== Poly [ADP-ribose] polymerase (parp3), Danio rerio ==

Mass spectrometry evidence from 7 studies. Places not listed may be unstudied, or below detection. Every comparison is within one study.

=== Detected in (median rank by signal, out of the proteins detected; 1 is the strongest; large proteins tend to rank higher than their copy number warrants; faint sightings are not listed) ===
- sperm	no. 76 of 4700 (1 study)
- larval trunk	no. 260 of 5700 (1 study)
- PAC2 cells	no. 870 of 6400 (1 study)
- atrium	no. 1100 of 5300 (1 study)
- ventricle	no. 1400 of 5000 (1 study)
- larva	no. 1900 of 6000 (1 study)
- liver	no. 2200 of 5200 (1 study)
- embryo	no. 3000 of 7700 (1 study)

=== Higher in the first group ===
- day 28 (late stationary phase) vs day 4 (early exponential phase) [zebrafish PAC2 embryonic cell line cultured cells]: 1.5-fold (n=3)